Os05g0373300 (Os05g0373300 protein), Oryza sativa

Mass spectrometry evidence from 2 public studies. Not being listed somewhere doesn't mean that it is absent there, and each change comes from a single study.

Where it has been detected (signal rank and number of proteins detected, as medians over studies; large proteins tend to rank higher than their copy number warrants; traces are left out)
  leaf; no. 3900 of 7800 (1 study)

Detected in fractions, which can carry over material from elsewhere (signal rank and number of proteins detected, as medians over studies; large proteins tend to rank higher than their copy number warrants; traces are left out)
  shoot, extracellular vesicles (Oryza sativa with Rhizoctonia solani); no. 890 of 3300 (1 study)
  shoot, extracellular vesicles; no. 1100 of 3900 (1 study)

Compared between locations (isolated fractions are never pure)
  Oryza sativa; seed vs leaf: 2.5-fold lower (n=3)